# Protein IWS1 homolog (Iws1) in Rattus norvegicus [Q3SWT4]

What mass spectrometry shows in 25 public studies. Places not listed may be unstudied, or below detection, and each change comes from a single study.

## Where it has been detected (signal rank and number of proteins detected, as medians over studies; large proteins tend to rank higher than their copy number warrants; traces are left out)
* heart primordium | #1800 of 7200 (1 study)
* INS-1E cells | #2700 of 10000 (1 study)
* primitive heart tube | #2300 of 7100 (1 study)
* INS-1 832/13 cells | #1600 of 3200 (1 study)
* atrial cardiomyocytes | #2200 of 4400 (1 study)
* spermatocytes | #2200 of 4300 (1 study)
* Sertoli cells | #2300 of 4400 (1 study)
* INS-1 cells | #2500 of 5000 (1 study)
* NR8383 cells | #2800 of 6000 (1 study)
* testis | #2400 of 4200 (2 studies, 2000 to 2800)
* PC12 cells | #2400 of 3900 (1 study)
* cultured neuronal cells | #3100 of 6300 (1 study)
* astrocytes | #2500 of 3700 (1 study)
* thymus | #2500 of 3800 (1 study)
* spermatids | #2700 of 4200 (1 study)
* lung | #3800 of 7600 (2 studies, 2900 to 4700)
* kidney | #3800 of 7600 (2 studies, 3100 to 4500)
* neurointermediate lobe of pituitary | #4000 of 7400 (2 studies, 3600 to 4400)
* bone marrow mesenchymal stromal cells | #4300 of 7300 (1 study)
* heart | #4100 of 6500 (2 studies, 4000 to 4100)
* spinal cord | #4600 of 7100 (1 study)
* hippocampus | #5200 of 8500 (2 studies, 5200 to 5300)

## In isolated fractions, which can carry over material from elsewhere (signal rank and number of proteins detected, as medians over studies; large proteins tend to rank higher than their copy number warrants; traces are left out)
* INS-1E cells, nucleus | #920 of 9300 (1 study)
* INS-1E cells, membranes | #2100 of 9300 (1 study)

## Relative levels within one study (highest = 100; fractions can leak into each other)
* fractions of INS-1E cells: nucleus 100, membranes 24, whole 17, cytoplasm 4

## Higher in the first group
* 3 days of differentiation vs undifferentiated myoblasts, in membrane-enriched fraction of rat L6 myoblast cell line differentiated into myotubes: 1.4-fold (n=3)
* 7-day myotubes vs undifferentiated myoblasts, in membrane-enriched fraction of rat L6 myoblast cell line differentiated into myotubes: 1.4-fold (n=3)

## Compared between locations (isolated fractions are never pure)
* cytoplasm vs total lysate, in Rattus norvegicus INS-1E cells: 5.4-fold lower (n=3)
* nucleus vs total lysate, in Rattus norvegicus INS-1E cells: 5.5-fold higher (n=3)
* testis vs kidney, in Rattus norvegicus: 2.1-fold higher (n=4)

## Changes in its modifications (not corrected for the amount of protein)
* S183 phosphorylation (Q3SWT4): hyperosmotic stress vs untreated, in differentiated rat L6 myotubes: 1.6-fold lower (n=3)
* S185 phosphorylation (Q3SWT4): hyperosmotic stress vs untreated, in differentiated rat L6 myotubes: 1.6-fold lower (n=3)
* S187 phosphorylation (Q3SWT4): hyperosmotic stress vs untreated, in differentiated rat L6 myotubes: 4.1-fold lower (n=3)
* S367 phosphorylation (Q3SWT4): hyperosmotic stress vs untreated, in differentiated rat L6 myotubes: 2.3-fold higher (n=3)